Zea mays LOC100283449 (Beta alanine synthase1)

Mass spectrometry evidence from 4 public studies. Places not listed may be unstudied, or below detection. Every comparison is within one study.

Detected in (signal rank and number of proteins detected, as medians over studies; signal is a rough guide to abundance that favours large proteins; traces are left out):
- root | no. 610 of 1600 (2 studies, 370 to 850)
- root (Zea mays with Herbaspirillum seropedicae) | no. 520 of 1000 (1 study)
- leaf | no. 950 of 1600 (2 studies, 820 to 1100)

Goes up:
- roots of maize seedlings (var. Dekalb 7815) grown in CaCl2 solution; Herbaspirillum seropedicae HRC54 inoculation vs uninoculated: 1.8× (n=3)